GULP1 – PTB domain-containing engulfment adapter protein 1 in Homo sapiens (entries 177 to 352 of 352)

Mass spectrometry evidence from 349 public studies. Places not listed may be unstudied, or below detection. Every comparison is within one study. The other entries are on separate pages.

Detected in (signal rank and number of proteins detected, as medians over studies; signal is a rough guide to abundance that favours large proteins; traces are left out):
EBC-1 cells  no. 4100 of 7100 (1 study)
iPSC-derived myoblasts  no. 3800 of 5700 (1 study)
HUVEC-CS cells  no. 3800 of 5900 (1 study)
midbrain organoids  no. 3900 of 6300 (1 study)
H4 cells  no. 3600 of 5100 (1 study)
valve interstitial cells  no. 4400 of 7600 (1 study)
iPSC-derived endothelial cells  no. 4100 of 6700 (1 study)
HUVEC  no. 4200 of 6800 (2 studies, 2800 to 5500)
MCF10A cells  no. 4600 of 8300 (2 studies, 3400 to 5700)
NB1 cells  no. 4600 of 8300 (2 studies, 3800 to 5500)
LPS141 cells  no. 4700 of 8200 (1 study)
KM12SM cells  no. 4300 of 6700 (1 study)
mesenchymal stem cells  no. 4300 of 6800 (1 study)
K562 cells  no. 4500 of 7300 (10 studies, middle half 3100 to 5100)
prostate cancer cells  no. 5200 of 9600 (1 study)
pancreatic cancer cells  no. 4200 of 6300 (1 study)
A2780 cells  no. 4600 of 7600 (2 studies, 4400 to 4900)
SaOS-2 cells  no. 4500 of 7000 (1 study)
bone marrow mesenchymal stem cells  no. 4500 of 7100 (1 study)
placenta barrier model  no. 4500 of 7000 (1 study)
Hep3B2.1-7 cells  no. 4400 of 6600 (1 study)
Huh7 cells (Homo sapiens with MERS coronavirus)  no. 4500 of 6900 (1 study)
Caco-2 cells (Homo sapiens with Severe acute respiratory syndrome coronavirus 2)  no. 4300 of 6300 (2 studies, 3600 to 5100)
Caco-2 cells  no. 4600 of 7100 (2 studies, 4200 to 5000)
T-REx-293 cells  no. 5200 of 8900 (1 study)
pancreas  no. 4400 of 6400 (1 study)
HMC3 cells  no. 5000 of 8100 (2 studies, 4700 to 5300)
HT-1080 cells  no. 5100 of 8500 (2 studies, 4700 to 5600)
transplanted colon organoids  no. 4600 of 6700 (1 study)
osteosarcoma cells  no. 4800 of 7100 (1 study)
iPSC-derived neuronal cells  no. 5000 of 7600 (1 study)
cultured cancer cells  no. 5200 of 8300 (1 study)
HEK293T cells  no. 5000 of 7600 (9 studies, middle half 3400 to 5400)
Flp-In 293 cells  no. 5100 of 7700 (1 study)
NCI-H660 cells  no. 5600 of 9500 (1 study)
MEL202 R625G-DEG cells  no. 5100 of 7900 (1 study)
LS1034 cells  no. 5400 of 7900 (1 study)
colorectal tumor  no. 6600 of 10000 (1 study)

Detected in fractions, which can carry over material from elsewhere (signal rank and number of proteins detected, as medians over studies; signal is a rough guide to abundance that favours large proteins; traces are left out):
A549 cells, early endosomes (Homo sapiens with Influenza A virus)  no. 750 of 7400 (1 study)
IMR-90 cells, insoluble fraction  no. 920 of 7300 (1 study)
retinal pigment epithelium, mitochondria-enriched fraction  no. 730 of 4100 (1 study)
ARPE-19 cells, early endosomes  no. 700 of 2600 (1 study)
fibroblasts, organelles  no. 1100 of 6700 (1 study)
fibroblasts, organelles (Homo sapiens with Murine respirovirus)  no. 1200 of 6700 (1 study)
NLF cells, plasma membrane  no. 1000 of 4300 (1 study)
engineered vascular tissue, ECM-enriched extract (guanidine)  no. 1600 of 7800 (1 study)
glioblastoma cells, mitochondria-associated membranes  no. 2100 of 7500 (1 study)

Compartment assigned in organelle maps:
mitochondrion (UniProt gives cytoplasm)  NCI-H1568 cells, NCI-H2009 cells
endoplasmic reticulum (UniProt gives cytoplasm)  MRC-5 cells, fibroblasts

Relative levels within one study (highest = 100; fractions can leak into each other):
biliary tract cancer cell lines 100, autonomic ganglia cancer cell lines 78, kidney cancer cell lines 64, pancreas cancer cell lines 54, down to haematopoietic and lymphoid cancer cell lines 10
HCC1954 cells 100, BT-549 cells 57, HCC1187 cells 55, SK-BR-3 cells 48, down to LCC2 cells 23
CAL-51 cells 100, MDA-MB-157 cells 98, HCC38 cells 71, SUM149PT cells 55, down to HCC1419 cells 23
induced pluripotent stem cells 100, embryoid bodies 59, foreskin fibroblasts 26
induced pluripotent stem cells 100, HT-29 cells 22, RKO cells 15
embryonic stem cells 100, embryoid bodies 71, foreskin fibroblasts 52
RPMI-7951 cells 100, SH-4 cells 82, A375 cells 64, SK-MEL-3 cells 56, down to G-361 cells 30
SU.86.86 cells 100
induced pluripotent stem cells 100, iPSC-derived endothelial cells 46, HUVEC 12
RPE1 cells 100, HCT116 cells 43, HEK293T cells 17, U2OS cells 10
Huh7 cells 100, SNU-182 cells 51, HuH-1 cells 50, PLC/PRF/5 cells 45, down to SNU-387 cells 3
NCI-H2030 cells 100, SK-MEL-2 cells 82, SK-MEL-147 cells 81, BLM cells 74, down to MCF7 cells 12
HPAC cells 100, AsPC-1 cells 96, Panc 10.05 cells 88, PANC-1 cells 79, down to SW1990 cells 6
LNCaP cells 100, GAMG cells 6, HEK293 cells 5, A549 cells 4, down to RKO cells 2
Huh7 cells 100, SNU-182 cells 50, HuH-1 cells 50, PLC/PRF/5 cells 44, down to SNU-387 cells 3

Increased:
human 22Rv1 prostate cancer cells | long-term zinc treatment vs untreated | 3-fold (n=3)
human A431 epidermoid carcinoma cells | gefitinib (48 h) vs untreated, both with control siRNA | 1.6-fold (n=3)
human A673 Ewing sarcoma cells with doxycycline-inducible EWSR1-FLI1 shRNA | doxycycline-induced EWSR1-FLI1 knockdown vs untreated | 4.5-fold (n=3)
human ASC/TERT1 adipose-derived mesenchymal stem cells carrying an empty vector | osteogenic induction for 14 days vs growth medium (day 0), mock control cells | 3.8-fold (n=3)
human ASC/TERT1 adipose-derived mesenchymal stem cells carrying a control shRNA vector | osteogenic induction for 14 days vs growth medium (day 0), control shRNA cells | 2.9-fold (n=3)
primary normal human bronchial epithelial cells (NHBE) grown in culture | DZNep vs vehicle, SARS-CoV-2 infected | 1.5-fold (n=6)
cultured human cells | covalent PIN1 inhibitor CL41 vs DMSO | 1.9-fold (n=2)
cultured human cells | covalent PIN1 inhibitor CL71 vs DMSO | 2.3-fold (n=2)
cultured human cells | covalent PIN1 inhibitor CL74 vs DMSO | 1.9-fold (n=2)
cultured human cells (FamC set) | Torin plus ATR inhibitor vs Torin alone | 2.7-fold (n=4)
cultured human cells (FamB set) | Torin plus ATR inhibitor vs Torin alone | 3.6-fold (n=4)
normal human dermal fibroblasts cultured in vitro | conversion into adipocyte-like cells vs non-converted fibroblasts | 21-fold (n=6)
human DLD-1 colon cancer cells | 20 µM berberine vs DMSO control | 2.6-fold (n=3, technical repeats)
human HCC827 lung adenocarcinoma cells | gefitinib-resistant HCC827/GR vs parental HCC827 | 2.3-fold (n=3)
human HCCLM3 hepatocellular carcinoma cells | TGFB1 (10 ng/mL, 48 h) vs untreated | 1.8-fold (n=3)
human HEK293T cells | chronic heat stress 39 °C for 4 days vs 37 °C, Hsp90α knockout | 1.6-fold (n=3)
human HT-29 colorectal adenocarcinoma cells | 25 µM mitragynine (24 h) vs DMSO vehicle | 2.2-fold (n=5)
human HT-29 colorectal adenocarcinoma cells | 50 µM mitragynine (24 h) vs DMSO vehicle | 3.1-fold (n=5)
human induced pluripotent stem cells 201B7 vs human dermal fibroblasts HDF1388 in culture | iPSC 201B7 vs parental dermal fibroblasts | 2.1-fold (n=3)
human Ff-I01 iPSCs differentiated into hepatocyte-like cells in 2D culture | day 11 of differentiation vs day 0 iPSCs | 1.9-fold (n=3)
human Ff-I01 iPSCs differentiated into hepatocyte-like cells in 2D culture | day 13 of differentiation vs day 0 iPSCs | 2.2-fold (n=3)
human Ff-I01 iPSCs differentiated into hepatocyte-like cells in 2D culture | day 17 of differentiation vs day 0 iPSCs | 1.5-fold (n=2)
human jejunal enteroids derived from adult stem cells | apical-out suspension culture vs Matrigel culture, both in differentiation medium for 6 days | 3.5-fold (n=4)
human K029A melanoma cells | chronic BRAF-inhibitor resistant vs parental, both DMSO-treated | 4.7-fold (n=3)
human LNCaP prostate cancer cells vs human RWPE-1 benign prostate epithelial cells | LNCaP prostate cancer cells vs benign RWPE-1 cells, both in MEM | 3.2-fold (n=3)
human MDA-MB-231 breast cancer cells | palbociclib (7 days) vs DMSO, in serum-containing medium | 1.5-fold (n=2)
human PC3 prostate cancer cells vs human RWPE-1 benign prostate epithelial cells | PC3 prostate cancer cells vs benign RWPE-1 cells, both in MEM | 3.3-fold (n=3)
human RD-ES Ewing sarcoma cells with doxycycline-inducible EWSR1-FLI1 shRNA | doxycycline-induced EWSR1-FLI1 knockdown vs untreated | 4.7-fold (n=3)
human RPTEC/TERT1 renal proximal tubular epithelial cells | FLCN knockout vs FLCN wild-type | quantified only in FLCN knockout (n=3)
in vitro differentiated human SGBS adipocytes | 10 µM TCBPA vs DMSO (8 days) | 2.1-fold (n=4)
human SH-SY5Y neuroblastoma cells | FT671 vs DMSO, undifferentiated | 2.1-fold (n=3)
human SK-HEP-1 hepatocellular carcinoma cells | 3D culture vs 2D culture | 1.8-fold (n=4)

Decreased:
surgically resected breast tissue from patients with triple-negative breast cancer | triple-negative breast tumor vs matched adjacent non-tumor tissue | 2.2-fold (n=9)
10-week cortical organoids differentiated from human induced pluripotent stem cells vs human induced pluripotent stem cells (UCLiOO017-A-1 line) | cortical organoids (IDMA medium) vs undifferentiated iPSCs | quantified only in iPSC (n=3)
cultured human cells (FamC set) | Torin plus CK2 inhibitor vs Torin alone | 1.4-fold (n=4)
human neural stem cells differentiated in culture for 14 days vs human neural stem cells in culture | 14 days of differentiation (PBS) vs undifferentiated | quantified only in undifferentiated (n=3)
embryoid bodies differentiated from human hi12 iPSCs vs human hi12 induced pluripotent stem cells | embryoid bodies vs iPSCs | 1.7-fold (n=3)
embryoid bodies differentiated from human HS980 embryonic stem cells vs human HS980 embryonic stem cells | embryoid body differentiation vs undifferentiated stem cells | 1.4-fold (n=3)
laser-microdissected epithelial cells from human fallopian tube lesions and high-grade serous carcinoma | invasive carcinoma vs FOXJ1-negative epithelium | 2.3-fold (n=6)
patient-derived GNS166 glioma stem cells cultured as adherent neural stem cell cultures | 5 µM FRB56 vs untreated | 1.5-fold (n=4)
human HEK293 cells | COX6B1 knockout vs wild type | 1.6-fold (n=3)
human HEK293 cells | ATP5F1B knockout vs wild type | 1.6-fold (n=3)
human HEK293 wild-type cells | hypoxia (1% O2, 1 week) vs normoxia (21% O2) | 1.8-fold (n=3)
human HFF-1 foreskin fibroblasts | HCMV infection (72 h) vs mock, in wild-type cells | 1.6-fold (n=4)
human HFF-1 foreskin fibroblasts | HCMV infection (48 h) vs mock, in ZAP knockout cells | 1.6-fold (n=4)
human hiPSC-derived Ngn2-induced neurons vs human hiPSCs | Ngn2-induced neurons (18 days) vs hiPSCs | 2-fold (n=2)
H9 human embryonic stem cells differentiating into induced neurons by NGN2 induction | day 1 vs day 0 of neuronal differentiation | 2.7-fold (n=2)
H9 human embryonic stem cells differentiating into induced neurons by NGN2 induction | day 2 vs day 0 of neuronal differentiation | 4.2-fold (n=2)
H9 human embryonic stem cells differentiating into induced neurons by NGN2 induction | day 4 vs day 0 of neuronal differentiation | 4.1-fold (n=2)
H9 human embryonic stem cells differentiating into induced neurons by NGN2 induction | day 6 vs day 0 of neuronal differentiation | 5.3-fold (n=2); this study has 3 more such comparisons
human iPSC-derived cells carrying doxycycline-inducible NGN2, cultured feeder-free | day 7 of neuronal induction vs undifferentiated iPSCs | quantified only in iPSC (n=3)
human iPSC-derived cells carrying doxycycline-inducible NGN2, cultured feeder-free | day 14 of neuronal induction vs undifferentiated iPSCs | 5.4-fold (n=3)
infrarenal abdominal aorta tissue from human adults | aneurysm tissue without thrombus vs control aorta | 7.5-fold (n=5)
small extracellular vesicles from the supernatant of human iPSC-derived astrocytes | TNFα and IL-1β stimulation (14 days) vs unstimulated | 3.2-fold (n=5)
human iPSC-derived cardiomyocytes | day 60 vs day 5 of maturation, wild type | 4.4-fold (n=3)
human iPSC-derived cardiomyocytes | day 60 vs day 5 of maturation, cTnC D65A mutant | 3-fold (n=3)
human iPSC-derived endothelial cells vs human induced pluripotent stem cells | iPSC-derived endothelial cells (day 21) vs undifferentiated iPSCs | 2.1-fold (n=3)
human induced pluripotent stem cells differentiated into keratinocytes in culture | passage 0 vs day 17 of differentiation | 2.2-fold (n=5)
human KOLF2.1J iPSCs differentiated into neurons in culture | day 3 of neuronal differentiation vs undifferentiated iPSCs | 2.7-fold (n=5)
human KOLF2.1J iPSCs differentiated into neurons in culture | day 7 of neuronal differentiation vs undifferentiated iPSCs | 7.7-fold (n=5)
human KOLF2.1J iPSCs differentiated into neurons in culture | day 10 of neuronal differentiation vs undifferentiated iPSCs | 6.4-fold (n=5)
human KOLF2.1J iPSCs differentiated into neurons in culture | day 14 of neuronal differentiation vs undifferentiated iPSCs | 4.1-fold (n=5); this study has 2 more such comparisons
human NGN3-inducible iPSC-derived neurons (NGN3m line) differentiated in culture | day 3 vs day 0 of doxycycline-induced NGN3 differentiation | 2-fold (n=3)
human Ff-I01 iPSCs differentiated into hepatocyte-like cells in 2D culture | day 4 of differentiation vs day 0 iPSCs | 1.8-fold (n=2)
human Ff-I01 iPSCs differentiated into hepatocyte-like cells in 2D culture | day 7 of differentiation vs day 0 iPSCs | 1.9-fold (n=3)
human Ff-I01 iPSCs differentiated into hepatocyte-like cells in 2D culture | day 21 of differentiation vs day 0 iPSCs | 1.3-fold (n=3)
lysosomes isolated by Lyso-IP from human K562 CRISPRi cells (total lysosomal extract) | ATP6V1E1 knockdown vs non-targeting control | 2.3-fold (n=3)
fresh-frozen tumour tissue from patients with liver or bile duct cancers | hepatocellular carcinoma vs intrahepatic cholangiocarcinoma on normal liver | 110-fold (n=6)
human LNCaP cells grown in charcoal-stripped serum medium | 10 nM R1881 vs ethanol vehicle | 1.6-fold (n=3)
human LNCaP cells | compound T (48 h) vs DMSO | 1.5-fold (n=3)
human MCF7 breast cancer cells | STARD7 shRNA knockdown vs control shRNA | 1.6-fold (n=3)
human MCF7 breast cancer cells | long-term estrogen-deprived (LTED) cells in their own estrogen-free medium vs parental cells in normal medium | quantified only in parental (n=3)
human MCF7 breast cancer cells | tamoxifen-resistant (TAMR) cells with 4-hydroxytamoxifen vs parental cells in normal medium | quantified only in parental (n=3)
human MCF7 breast cancer cells | long-term estrogen deprivation vs parental regular medium | 2.3-fold (n=3)
human pancreatic ductal adenocarcinoma cells | sotorasib (5 days) vs DMSO | 1.5-fold (n=3)
human PaTu-8902 pancreatic cancer cells | 5 uM brequinar (7 days) vs DMSO | 1.3-fold (n=3)
human PC-3 prostate cancer cells | long-term zinc treatment vs untreated | 2.1-fold (n=3)
human SH-SY5Y neuroblastoma cells | differentiated vs undifferentiated, wild type | 2.1-fold (n=3)
human SH-SY5Y neuroblastoma cells | retinoic acid then retinoic acid plus TPA in 3% FBS for 6 days vs undifferentiated | 2.2-fold (n=3)

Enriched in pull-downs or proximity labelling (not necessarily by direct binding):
anti-HA pull-downs from human A549 cells expressing HA-tagged viral proteins | HA-SARS-CoV ORF9b pull-down vs control pull-down | 11-fold (n=4)
streptavidin pull-downs of biotinylated proteins from CD9-knockout human A549 lung epithelial cells | CD9-TurboID vs cytosolic TurboID, 240 min biotin | quantified only in CD9 uninfected 240 min (n=3)
anti-FLAG pull-downs from human HEK293 cells | FLAG-ACAD11 pull-down vs empty vector control pull-down | 4-fold (n=5)
streptavidin pull-downs of APEX2-biotinylated proteins from human HEK293T cells | lysosomal APEX2 (LAMP1) vs cytosolic APEX2 (NES) | 7.3-fold (n=3)
anti-AAK1 immunoprecipitates from human hTERT RPE1 cells | anti-AAK1 IP from wild-type vs AAK1 knockout cells | 4.6-fold (n=4)
immunoprecipitates from human induced pluripotent stem cells | anti-G9a pull-down vs control IgG pull-down | quantified only in G9a IP (n=3, technical repeats)
streptavidin pull-downs of biotinylated proteins from human MRC-5/hTERT lung fibroblasts expressing TurboID fusions | IFNAR1-TurboID vs Lyn11-GFP-TurboID, no IFN-α2 | 7.6-fold (n=2)
streptavidin pull-downs of biotinylated proteins from human MRC-5/hTERT lung fibroblasts expressing TurboID fusions | IFNAR1-TurboID vs Lyn11-GFP-TurboID, both with IFN-α2 for 20 min | 12-fold (n=3)
streptavidin pull-downs of biotinylated proteins from human MRC-5/hTERT lung fibroblasts expressing TurboID fusions | IFNAR1-TurboID vs Lyn11-GFP-TurboID, both with IFN-α2 for 60 min | 5.3-fold (n=3)
anti-MFN2 immunoprecipitations from human MShef11 embryonic stem cells vs anti-IgG control immunoprecipitations from human MShef11 embryonic stem cells | MFN2 pull-down vs IgG control pull-down, in wild-type cells | 2.9-fold (n=3)
streptavidin pull-downs from human cells with doxycycline-induced NRAS Q61R expression after 14 days of senescence induction | 673A-MA probe pull-down vs DMSO no-probe control | quantified only in 673A-MA probe (n=4)
immunoprecipitates from oocyte-like cells differentiated from human H9 embryonic stem cells with BMP4 and BOLL overexpression | anti-BOLL pull-down vs IgG control pull-down | 3.3-fold (n=2)

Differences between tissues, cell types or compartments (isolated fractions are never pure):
Homo sapiens A549 cells | late vs early endosomes, infected without amphotericin B | 3.8-fold lower (n=3)
Homo sapiens | fibroblasts vs iPSCs | 3.8-fold lower (n=3)
Homo sapiens | foreskin fibroblasts vs H9 embryonic stem cells | 1.4-fold lower (n=3)
Homo sapiens | foreskin fibroblasts vs HS980 embryonic stem cells | 1.9-fold lower (n=3)
Homo sapiens foreskin fibroblasts | nuclear vs cytoplasmic fraction, mock-infected | 4-fold higher (n=3)
Homo sapiens | HT-29 cells vs iPSCs | 4.4-fold lower (n=3)
Homo sapiens | HUVECs vs iPSCs | 8.2-fold lower (n=3)
human neural stem cells | nucleus vs cytosol | 1.9-fold higher (n=4)
Homo sapiens | RKO cells vs iPSCs | 6.5-fold lower (n=3)
Homo sapiens trophectoderm stem cells | extracellular vesicles vs whole cell lysate | 2.2-fold higher (n=6)

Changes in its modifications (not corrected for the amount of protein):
K105 acetylation (Q9UBP9): human HAP1 cells | HDAC3 knockout with catalytically inactive HDAC3 vs wild type | 1.8-fold higher (n=3)
S211 phosphorylation (Q9UBP9): human BT-474 cells | 10% serum (10 min) vs untreated | 3.1-fold higher (n=4)
S211 phosphorylation (Q9UBP9): human cardiac myocytes (HCM) in culture | 10% serum (10 min) vs untreated | 2.1-fold higher (n=4)
S211 phosphorylation (Q9UBP9): human DLD-1 cells | 10% serum (10 min) vs untreated | 3.9-fold higher (n=4)
S211 phosphorylation (Q9UBP9): human HCT116 cells | Salmonella infection (30 min) vs uninfected | 3.1-fold higher (n=3)
S211 phosphorylation (Q9UBP9): human HCT116 cells | Salmonella infection (2 h) vs uninfected | 2.1-fold higher (n=3)
S223 phosphorylation (Q9UBP9): human ML-1 cells | 10% serum (10 min) vs untreated | 1.8-fold higher (n=4)
T16 phosphorylation (Q9UBP9): human PANC-1 pancreatic carcinoma cells | vvDD-IL2 vaccinia virus infection vs mock | 1.4-fold lower (n=4)
T16 phosphorylation (Q9UBP9): human RPE-1 retinal pigment epithelial cells | DYRK1A(WT)-SFB overexpression vs parental | 1.4-fold lower (n=4)
T208 phosphorylation (Q9UBP9): human BT-474 cells | 10% serum (10 min) vs untreated | 1.7-fold higher (n=4)
T208 phosphorylation (Q9UBP9): human ML-1 cells | 10% serum (10 min) vs untreated | 2.4-fold higher (n=4)